RHTO_01166 (Peroxisomal membrane protein Pmp47) in Rhodotorula toruloides

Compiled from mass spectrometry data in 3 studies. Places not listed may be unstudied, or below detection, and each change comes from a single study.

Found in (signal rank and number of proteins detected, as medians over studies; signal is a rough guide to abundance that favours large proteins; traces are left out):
cultured cells — rank 690 of 2600 (2 studies, 670 to 720)

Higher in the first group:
Rhodotorula toruloides CBS 14 cells grown in batch bioreactor cultures under nitrogen limitation; xylose vs glucose as sole carbon source: 1.6-fold (n=3)

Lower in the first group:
Rhodotorula toruloides cells grown on xylose in batch bioreactors; adapted strain with 20 mmol/L H2O2 (171 h) vs parental strain without H2O2 (168 h), both in late stationary phase: 1.8-fold (n=3)